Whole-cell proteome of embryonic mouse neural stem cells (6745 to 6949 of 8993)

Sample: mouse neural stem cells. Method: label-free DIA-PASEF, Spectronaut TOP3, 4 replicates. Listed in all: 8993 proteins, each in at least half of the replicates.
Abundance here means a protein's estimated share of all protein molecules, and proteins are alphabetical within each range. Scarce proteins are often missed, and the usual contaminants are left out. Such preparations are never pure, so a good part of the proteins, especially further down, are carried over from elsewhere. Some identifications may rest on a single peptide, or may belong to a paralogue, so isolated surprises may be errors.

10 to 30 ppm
Gene	Protein name	Known location
Acvr1	Activin receptor type-1	membrane
Ag2	Uncharacterized protein C11orf96 homolog	cytoplasm
Akr1b7	Aldo-keto reductase family 1 member B7	cytoplasm
Alpl	Alkaline phosphatase, tissue-nonspecific isozyme	cell membrane and extracellular vesicle membrane
Ammecr1	Nuclear protein AMMECR1	nucleus
Apod	Apolipoprotein D	secreted
Arhgef10l	Rho guanine nucleotide exchange factor 10-like protein	cytoplasm
Armcx1	Armadillo repeat-containing X-linked protein 1	mitochondrion
Armh3	Armadillo-like helical domain-containing protein 3	Golgi and cytoplasm
Ash1l	Histone-lysine N-methyltransferase ASH1L	nucleus and cell junction
Asnsd1	Asparagine synthetase domain-containing protein 1	
Atad2	ATPase family AAA domain-containing protein 2	nucleus
Atg4a	Cysteine protease ATG4A	cytoplasm
B3gat3	Galactosylgalactosylxylosylprotein 3-beta-glucuronosyltransferase 3	Golgi
Bad	Bcl2-associated agonist of cell death	mitochondrion and cytoplasm
Bbs4	BBSome complex member BBS4	cytoplasm and cytoskeleton
Bcl2	Apoptosis regulator Bcl-2	mitochondrion and nucleus
Bcor	BCL-6 corepressor	nucleus
Bex2	Protein BEX2	cytoplasm and nucleus
Bfar	Bifunctional apoptosis regulator	endoplasmic reticulum
Bloc1s4	Biogenesis of lysosome-related organelles complex 1 subunit 4	cytoplasm
Bloc1s6	Biogenesis of lysosome-related organelles complex 1 subunit 6	cytoplasm and membrane
Bltp3b	Bridge-like lipid transfer protein family member 3B	cytoplasm and cytosol
Brsk1	Serine/threonine-protein kinase BRSK1	cytoplasm and nucleus
C2cd3	C2 domain-containing protein 3	cytoplasm and cytoskeleton
C9orf72	Guanine nucleotide exchange factor C9orf72 homolog	nucleus and cytoplasm
Cadm2	Cell adhesion molecule 2	cell membrane and synapse
Casp8	Caspase-8	cytoplasm and nucleus
Cd109	CD109 antigen	cell membrane
Cdk10	Cyclin-dependent kinase 10	cytoplasm and cytoskeleton
Cdk16	Cyclin-dependent kinase 16	cytoplasm and cytoplasmic vesicle
Chac2	Putative glutathione-specific gamma-glutamylcyclotransferase 2	cytoplasm and cytosol
Clcn3	H(+)/Cl(-) exchange transporter 3	cytoplasmic vesicle and secretory vesicle membrane
Cldn12	Claudin-12	cell junction and tight junction
Cnr1	Cannabinoid receptor 1	cell membrane and mitochondrion
Cntrob	Centrobin	cytoplasm and cytoskeleton
Cobll1	Cordon-bleu protein-like 1	
Col15a1	Collagen alpha-1(XV) chain	secreted and extracellular space
Col2a1	Collagen alpha-1(II) chain	secreted and extracellular space
Cox10	Protoheme IX farnesyltransferase, mitochondrial	mitochondrion
Cox11	Cytochrome c oxidase assembly protein COX11, mitochondrial	mitochondrion
Cygb	Cytoglobin	cytoplasm and nucleus
Dcaf6	DDB1- and CUL4-associated factor 6	nucleus
Ddx10	Probable ATP-dependent RNA helicase DDX10	cytoplasm and nucleus
Dipk1b	Divergent protein kinase domain 1B	endoplasmic reticulum
Dmac2l	ATP synthase subunit s, mitochondrial	mitochondrion
Dnajc27	DnaJ homolog subfamily C member 27	nucleus
Dynlt3	Dynein light chain Tctex-type 3	nucleus and cytoplasm
Dyrk1b	Dual specificity tyrosine-phosphorylation-regulated kinase 1B	nucleus and nucleolus
Echdc2	Enoyl-CoA hydratase domain-containing protein 2, mitochondrial	mitochondrion
Eef2k	Eukaryotic elongation factor 2 kinase	
Elmo1	Engulfment and cell motility protein 1	cytoplasm and cell membrane
Fam135a	Protein FAM135A	
Fgf13	Fibroblast growth factor 13	cell projection and filopodium
Flad1	FAD synthase	cytoplasm
Flt1	Vascular endothelial growth factor receptor 1	cell membrane and endosome
Foxo6	Forkhead box protein O6	cytoplasm and nucleus
Fut8	Alpha-(1,6)-fucosyltransferase	Golgi
Ggnbp2	Gametogenetin-binding protein 2	cytoplasmic vesicle
Ggt7	Glutathione hydrolase 7	membrane
Gimap8	GTPase IMAP family member 8	endoplasmic reticulum and Golgi
Gna14	Guanine nucleotide-binding protein subunit alpha-14	
Gucy1b1	Guanylate cyclase soluble subunit beta-1	cytoplasm
His6-FC		
Hs6st1	Heparan-sulfate 6-O-sulfotransferase 1	membrane
Hscb	Iron-sulfur cluster co-chaperone protein HscB	cytoplasm and mitochondrion
Iglon5	IgLON family member 5	secreted
Ilrun	Protein ILRUN	cytoplasm and nucleus
Ing2	Inhibitor of growth protein 2	nucleus
Inpp5e	Phosphatidylinositol polyphosphate 5-phosphatase type IV	cytoplasm and cytoskeleton
Irak1bp1	Interleukin-1 receptor-associated kinase 1-binding protein 1	cytoplasm and nucleus
Kank2	KN motif and ankyrin repeat domain-containing protein 2	cytoplasm and mitochondrion
Khdrbs2	KH domain-containing, RNA-binding, signal transduction-associated protein 2	nucleus
Kiaa0319l	Dyslexia-associated protein KIAA0319-like protein	cytoplasmic granule membrane and Golgi
Kif14	Kinesin-like protein KIF14	nucleus and cytoplasm
Kif1c	Kinesin-like protein KIF1C	cytoplasm and cytoskeleton
Kif3c	Kinesin-like protein KIF3C	cytoplasm and cytoskeleton
Klf3	Krueppel-like factor 3	nucleus
Klhdc8b	Kelch domain-containing protein 8B	cytoplasm and midbody
Kmt2c	Histone-lysine N-methyltransferase 2C	nucleus
Lactb	Serine beta-lactamase-like protein LACTB, mitochondrial	mitochondrion
Lamtor5	Ragulator complex protein LAMTOR5	lysosome and cytoplasm
Lef1	Lymphoid enhancer-binding factor 1	nucleus
Leprotl1	Leptin receptor overlapping transcript-like 1	membrane
Lgals7	Galectin-7	cytoplasm and nucleus
Lmo3	LIM domain only protein 3	
Lyn	Tyrosine-protein kinase Lyn	cell membrane and nucleus
Lyrm7	Complex III assembly factor LYRM7	mitochondrion
Lysmd2	LysM and putative peptidoglycan-binding domain-containing protein 2	
Macrod1	ADP-ribose glycohydrolase MACROD1	nucleus
Madd	MAP kinase-activating death domain protein	cell membrane and cytoplasm
Mapkap1	Target of rapamycin complex 2 subunit MAPKAP1	cell membrane and endoplasmic reticulum
Mapkapk5	MAP kinase-activated protein kinase 5	cytoplasm and nucleus
Mark4	MAP/microtubule affinity-regulating kinase 4	cytoplasm and cytoskeleton
Mcee	Methylmalonyl-CoA epimerase, mitochondrial	mitochondrion
Megf8	Multiple epidermal growth factor-like domains protein 8	membrane
Mfsd1	Lysosomal dipeptide transporter MFSD1	lysosome
Mplkip	M-phase-specific PLK1-interacting protein	nucleus and cytoplasm
Mrpl54	Large ribosomal subunit protein mL54	mitochondrion
Mtf1	Metal regulatory transcription factor 1	nucleus and cytoplasm
Mtmr10	Myotubularin-related protein 10	
Mus81	Structure-specific endonuclease subunit MUS81	nucleus and nucleolus
Mynn	Myoneurin	nucleus
Nadsyn1	Glutamine-dependent NAD(+) synthetase	
Nckap5l	Nck-associated protein 5-like	cytoplasm and cytoskeleton
Ncoa3	Nuclear receptor coactivator 3	cytoplasm and nucleus
Nek1	Serine/threonine-protein kinase Nek1	nucleus and cytoplasm
Ngrn	Neugrin	nucleus and secreted
Nme6	Nucleoside diphosphate kinase 6	
Nos3	Nitric oxide synthase 3	membrane and caveola
Nqo1	NAD(P)H dehydrogenase [quinone] 1	cytoplasm and cytosol
Nr3c1	Glucocorticoid receptor	cytoplasm and nucleus
Nrbp2	Nuclear receptor-binding protein 2	cytoplasm
Nudt1	Oxidized purine nucleoside triphosphate hydrolase	cytoplasm and nucleus
Nudt22	Uridine diphosphate glucose pyrophosphatase NUDT22	
Ogfod2	2-oxoglutarate and iron-dependent oxygenase domain-containing protein 2	
Oplah	5-oxoprolinase	cytoplasm and cytosol
Ormdl3	ORM1-like protein 3	endoplasmic reticulum
Pak5	Serine/threonine-protein kinase PAK 5	mitochondrion and cytoplasm
Pakap	PALM2-AKAP2 fusion protein	apical cell membrane
Pars2	Probable proline--tRNA ligase, mitochondrial	mitochondrion
Pigw	Glucosaminyl-phosphatidylinositol-acyltransferase PIGW	endoplasmic reticulum
Pip4k2a	Phosphatidylinositol 5-phosphate 4-kinase type-2 alpha	cell membrane and nucleus
Pkd2	Polycystin-2	cell projection and cilium membrane
Plcxd2	PI-PLC X domain-containing protein 2	nucleus
Plcxd3	PI-PLC X domain-containing protein 3	cytoplasm
Ppp2r5b	Serine/threonine-protein phosphatase 2A 56 kDa regulatory subunit beta isoform	cytoplasm
Ppp4r4	Serine/threonine-protein phosphatase 4 regulatory subunit 4	cytoplasm
Prkag2	5'-AMP-activated protein kinase subunit gamma-2	
Prpf40b	Pre-mRNA-processing factor 40 homolog B	nucleus
Pusl1	tRNA pseudouridine synthase-like 1	
Q3TEI4	Uncharacterized protein C15orf39 homolog	
Q8C3W1	Uncharacterized protein C1orf198 homolog	cytoplasm
Qprt	Nicotinate-nucleotide pyrophosphorylase [carboxylating]	
Rab13	Ras-related protein Rab-13	cell membrane and cytoplasmic vesicle membrane
Rab3c	Ras-related protein Rab-3C	cell membrane
Rab40c	Ras-related protein Rab-40C	cell membrane and cytoplasm
Rad17	Cell cycle checkpoint protein RAD17	nucleus and chromosome
Rassf4	Ras association domain-containing protein 4	
Resf1	Retroelement silencing factor 1	nucleus
Rhobtb3	Rho-related BTB domain-containing protein 3	Golgi
Ring1	E3 ubiquitin-protein ligase RING1	nucleus
Rnf115	E3 ubiquitin-protein ligase RNF115	cytoplasm and cytoplasmic vesicle
Rnf141	RING finger protein 141	membrane
Rps6ka5	Ribosomal protein S6 kinase alpha-5	nucleus
Sbno2	Protein strawberry notch homolog 2	
Scai	Protein SCAI	membrane and nucleus
Scrn3	Secernin-3	
Selenoo	Protein adenylyltransferase SelO, mitochondrial	mitochondrion
Senp8	Sentrin-specific protease 8	
Sh3bp5	SH3 domain-binding protein 5	cytoplasmic vesicle membrane and mitochondrion
Six5	Homeobox protein SIX5	nucleus
Slc35e1	Solute carrier family 35 member E1	membrane
Slc44a1	Choline transporter-like protein 1	cell membrane and mitochondrion
Smpdl3b	Acid sphingomyelinase-like phosphodiesterase 3b	secreted and cell membrane
Srrm4	Serine/arginine repetitive matrix protein 4	nucleus
Ss18	Protein SSXT	nucleus
Stat2	Signal transducer and activator of transcription 2	cytoplasm and nucleus
Stk38l	Serine/threonine-protein kinase 38-like	cytoplasm and cytoskeleton
Ston1	Stonin-1	cytoplasm and membrane
Styxl2	Serine/threonine/tyrosine-interacting-like protein 2	cytoplasm and myofibril
Sycp2	Synaptonemal complex protein 2	nucleus and chromosome
Tbc1d10a	TBC1 domain family member 10A	cell projection and microvillus
Tbc1d12	TBC1 domain family member 12	endosome
Tceal3	Transcription elongation factor A protein-like 3	nucleus
Tent2	Poly(A) RNA polymerase GLD2	cytoplasm and nucleus
Thnsl2	Threonine synthase-like 2	
Tk2	Thymidine kinase 2, mitochondrial	mitochondrion
Tmem129	E3 ubiquitin-protein ligase TM129	endoplasmic reticulum
Tmem18	Transmembrane protein 18	cytoplasm and nucleus
Tmem47	Transmembrane protein 47	membrane and cell junction
Tnfrsf19	Tumor necrosis factor receptor superfamily member 19	cell membrane and secreted
Tnrc6a	Trinucleotide repeat-containing gene 6A protein	cytoplasm and p-body
Tomm40l	Mitochondrial import receptor subunit TOM40B	mitochondrion
Traf3ip1	TRAF3-interacting protein 1	cytoplasm and cytoskeleton
Traf4	TNF receptor-associated factor 4	cytoplasm and nucleus
Traf7	E3 ubiquitin-protein ligase TRAF7	cytoplasmic vesicle and cytoplasm
Trappc6a	Trafficking protein particle complex subunit 6A	Golgi and endoplasmic reticulum
Trim3	Tripartite motif-containing protein 3	cytoplasm and early endosome
Trim62	E3 ubiquitin-protein ligase TRIM62	cytoplasm
Trim9	E3 ubiquitin-protein ligase TRIM9	cytoplasm and cell projection
Trit1	tRNA dimethylallyltransferase	mitochondrion and cytoplasm
Trps1	Zinc finger transcription factor Trps1	nucleus
Tstd2	Thiosulfate sulfurtransferase/rhodanese-like domain-containing protein 2	
Ttc8	Tetratricopeptide repeat protein 8	cytoplasm and cytoskeleton
Ttf1	Transcription termination factor 1	nucleus and nucleolus
Tusc1	Tumor suppressor candidate gene 1 protein homolog	
Txndc16	Thioredoxin domain-containing protein 16	secreted and endoplasmic reticulum
Txnl4a	Thioredoxin-like protein 4A	nucleus
Txnl4b	Thioredoxin-like protein 4B	nucleus
Ulk3	Serine/threonine-protein kinase ULK3	cytoplasm
Uqcc5	Ubiquinol-cytochrome c reductase complex assembly factor 5	mitochondrion
Usp33	Ubiquitin carboxyl-terminal hydrolase 33	cytoplasm and perinuclear region
Usp40	Ubiquitin carboxyl-terminal hydrolase 40	
Whr1	Winged helix repair factor 1	nucleus
Wipf3	WAS/WASL-interacting protein family member 3	cytoplasm
Zc3h12c	Probable ribonuclease ZC3H12C	
Zc3h3	Zinc finger CCCH domain-containing protein 3	nucleus
Zfp646	Zinc finger protein 646	
Zfp90	Zinc finger protein 90	nucleus
Zfyve27	Protrudin	recycling endosome membrane and endoplasmic reticulum
Zhx3	Zinc fingers and homeoboxes protein 3	nucleus
Zmat3	Zinc finger matrin-type protein 3	nucleus and nucleolus
Znf579	Zinc finger protein 579	nucleus
Znf580	Zinc finger protein 580	nucleus